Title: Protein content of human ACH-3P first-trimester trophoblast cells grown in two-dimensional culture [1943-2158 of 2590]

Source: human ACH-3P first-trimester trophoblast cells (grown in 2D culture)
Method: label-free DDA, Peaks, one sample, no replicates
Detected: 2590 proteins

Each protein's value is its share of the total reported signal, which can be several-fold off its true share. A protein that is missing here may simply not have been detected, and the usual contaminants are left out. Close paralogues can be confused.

rank	gene_name	accession	share (ppm)
1943	ZW10	O43264	20
1944	RRAS2	E9PK85	20
1945	AIP	O00170	20
1946	GUSB	P08236	20
1947	GCLC	E1CEI4	20
1948	RAB9A	P51151	20
1949	DERA	E9PPM8	20
1950	RAVER1	E9PAU2	20
1951	RPTOR	Q8N122	20
1952	TTC9C	Q8N5M4	20
1953	RFC4	P35249	20
1954	TIMM8A	O60220	20
1955	HNRNPUL2-BSCL2	H3BQZ7	20
1956	ARHGEF1	A0A8V8TP90	20
1957	SLC9A1	P19634	20
1958	ZNF326	Q5BKZ1	20
1959	GTF2F2	P13984	20
1960	TBCD	A0A804HLI2	20
1961	LANCL2	Q9NS86	20
1962	KIF11	A0A7I2V3A9	20
1963	URB1	O60287	20
1964	BAIAP2L1	Q9UHR4	20
1965	KIF22	H3BRB3	20
1966	AP1M2	Q9Y6Q5	20
1967	DDX23	A0A8V8TR86	20
1968	KYAT3	A0A0A0MRN7	20
1969	CMTR1	Q8N1G2	20
1970	ACOT7	O00154	19
1971	CCDC51	Q96ER9	19
1972	COMMD9	Q9P000	19
1973	H1-3	P16402	19
1974	SRC	P12931	19
1975	BRD3	Q15059	19
1976	PSME4	F8WBH5	19
1977	APTX	Q7Z2E3	19
1978	GFER	P55789	19
1979	CSRP2	F8VW96	19
1980	VAV2	P52735	19
1981	CSNK1A1L	Q8N752	19
1982	SNX12	Q9UMY4	19
1983	SENP3	Q9H4L4	19
1984	RAP1GDS1	P52306	19
1985	MAT2B	Q9NZL9	19
1986	POLDIP2	B4DEM9	19
1987	EFL1	A0A8Q3WL51	19
1988	STX4	Q12846	19
1989	FMOD	A0A3B3IRN5	19
1990	RACGAP1	Q9H0H5	19
1991	TSFM	P43897	19
1992	EHD3	Q9NZN3	19
1993	MCRIP1	I3L2L5	19
1994	V9GY05	V9GY05	19
1995	ARFGAP2	E9PQP3	19
1996	PDLIM7	Q9NR12	19
1997	SEC24B	O95487	19
1998	TMED2	Q15363	19
1999	NDUFA13	Q9P0J0	19
2000	HDHD2	Q9H0R4	19
2001	MAN1A2	O60476	19
2002	SEH1L	Q96EE3	18
2003	PRPSAP2	O60256	18
2004	DCUN1D1	C9JVE2	18
2005	SDF4	A0A5F9UP49	18
2006	MRI1	Q9BV20	18
2007	PRRC1	Q96M27	18
2008	GIPC1	O14908	18
2009	BRCC3	P46736	18
2010	PPL	O60437	18
2011	SLC4A7	Q9Y6M7	18
2012	TMEM43	Q9BTV4	18
2013	DYNLT1	P63172	18
2014	CDK9	P50750	18
2015	GRIPAP1	A0A087WT45	18
2016	GNPDA1	D6R9P4	18
2017	WDR46	O15213	18
2018	SLC12A4	Q9UP95	18
2019	OGDHL	Q9ULD0	18
2020	CCDC93	Q567U6	17
2021	ZNG1A	Q9BRT8	17
2022	PRCP	P42785	17
2023	ESD	P10768	17
2024	RPL29	P47914	17
2025	RAB31	Q13636	17
2026	MTHFD1L	A0A087WVM4	17
2027	PLRG1	O43660	17
2028	HDHD3	Q9BSH5	17
2029	NDUFA9	Q16795	17
2030	SHC1	P29353	17
2031	ADI1	Q9BV57	17
2032	MYH14	Q7Z406	17
2033	PREB	Q9HCU5	17
2034	ASPSCR1	Q9BZE9	17
2035	UTP20	O75691	17
2036	USP39	Q53GS9	17
2037	TIAL1	Q01085	17
2038	SNX24	Q9Y343	17
2039	FBXO22	Q8NEZ5	17
2040	SLC1A3	P43003	17
2041	ARHGAP8	P85298	17
2042	PRR5-ARHGAP8	H0Y9T8	17
2043	FBXL18	Q96ME1	17
2044	UTP3	Q9NQZ2	17
2045	TFB2M	Q9H5Q4	17
2046	UFL1	O94874	17
2047	OGFOD1	Q8N543	17
2048	SRPRB	Q9Y5M8	17
2049	NOP16	Q9Y3C1	17
2050	EIF4E2	B9A044	17
2051	ABCF3	Q9NUQ8	17
2052	HSPB1	P04792	17
2053	EMC7	Q9NPA0	17
2054	TRMT6	Q9UJA5	17
2055	SYMPK	Q92797	17
2056	SLC4A1AP	A0A087WWF4	17
2057	ARFGEF1	Q9Y6D6	16
2058	FHOD1	Q9Y613	16
2059	KIF5A	Q12840	16
2060	PYGB	P11216	16
2061	PPP1R14B	Q96C90	16
2062	CPSF3	Q9UKF6	16
2063	PPIH	C9JQD4	16
2064	VAC14	Q08AM6	16
2065	NAPB	Q9H115	16
2066	FAM83D	Q9H4H8	16
2067	MED15	Q96RN5	16
2068	HLA-C	P10321	16
2069	CDC42BPB	Q9Y5S2	16
2070	ACAA2	P42765	16
2071	FKBP15	Q5T1M5	16
2072	RRS1	Q15050	16
2073	UBA3	F8W8D4	16
2074	TEAD1	P28347	16
2075	OAT	P04181	16
2076	MRPL46	Q9H2W6	16
2077	NMT2	O60551	16
2078	DCPS	Q96C86	16
2079	IQGAP2	Q13576	16
2080	SRPRA	P08240	16
2081	SLC30A1	Q9Y6M5	16
2082	PRKAR1A	P10644	16
2083	WFS1	O76024	16
2084	DNAJC7	A0A6I8PS32	16
2085	PDXK	O00764	16
2086	TUBGCP2	A0A804HI27	16
2087	POLD1	A0A2R8Y705	16
2088	SPOUT1	Q5T280	16
2089	OSBPL8	Q9BZF1	16
2090	NAA15	A0A0B4J1W3	16
2091	SORT1	Q99523	16
2092	KIF20A	O95235	16
2093	ARIH1	Q9Y4X5	16
2094	ZNF384	A0A804HJE2	16
2095	NSUN4	Q96CB9	16
2096	TACC1	O75410	15
2097	CC2D1A	Q6P1N0	15
2098	SLC9A6	A0A1B0GV11	15
2099	TCEAL4	Q96EI5	15
2100	LPCAT1	Q8NF37	15
2101	ACTR3B	Q9P1U1	15
2102	CMAS	Q8NFW8	15
2103	TPP2	Q5VZU9	15
2104	PAK1	Q13153	15
2105	ANLN	Q9NQW6	15
2106	PPIL4	Q8WUA2	15
2107	CDC40	O60508	15
2108	NOP14	E9PFK5	15
2109	PREP	P48147	15
2110	ATP2A1	O14983	15
2111	PPP4C	P60510	15
2112	ZNG1C	Q5JTY5	15
2113	SIN3B	O75182	15
2114	STXBP2	Q15833	15
2115	GOLGA5	Q8TBA6	15
2116	TMEM33	D6RAA6	15
2117	EPS15	P42566	15
2118	PMPCB	O75439	15
2119	ADPGK	Q9BRR6	15
2120	IGF2BP2	Q9Y6M1	15
2121	CPD	O75976	15
2122	PRPF31	Q8WWY3	15
2123	SEC13	P55735	15
2124	PEG3	Q9GZU2	15
2125	VTI1B	Q9UEU0	14
2126	EMG1	Q92979	14
2127	CD47	Q08722	14
2128	COG4	Q9H9E3	14
2129	SMARCA2	P51531	14
2130	GSR	P00390	14
2131	METTL13	Q8N6R0	14
2132	GLMN	Q92990	14
2133	RCL1	Q5VZU3	14
2134	RAP2B	P61225	14
2135	TOMM5	Q8N4H5	14
2136	DNAJC9	Q8WXX5	14
2137	DNMT3A	Q9Y6K1	14
2138	NUFIP2	Q7Z417	14
2139	CTBP2	P56545	14
2140	NDUFA4	O00483	14
2141	STK25	C9JDH9	14
2142	VIRMA	Q69YN4	14
2143	DDX3Y	O15523	14
2144	PAXBP1	Q9Y5B6	14
2145	RHOB	P62745	14
2146	EEF1A2	A0A2U3TZH3	14
2147	SUN2	Q9UH99	14
2148	ARFGEF2	A0A7P0TA34	14
2149	WDR3	Q9UNX4	14
2150	UMPS	P11172	14
2151	PSMG2	Q969U7	14
2152	STAM	Q92783	14
2153	CEP43	O95684	14
2154	PIPSL	A2A3N6	14
2155	ERGIC2	Q96RQ1	14
2156	PCM1	Q15154	14
2157	RAB3GAP2	A0A8I5KSQ5	14
2158	SEPHS2	Q99611	14